# THEMIS2 – Protein THEMIS2 isoform 3 in Sus scrofa [F1STM8]

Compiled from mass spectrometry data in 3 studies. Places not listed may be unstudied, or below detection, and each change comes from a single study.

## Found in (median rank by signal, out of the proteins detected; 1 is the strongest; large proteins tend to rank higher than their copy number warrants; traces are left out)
  airway leukocytes: no. 1500 of 2400 (1 study)
  lung: no. 2800 of 6100 (1 study)
  lung: no. 2800 of 4600 (1 study)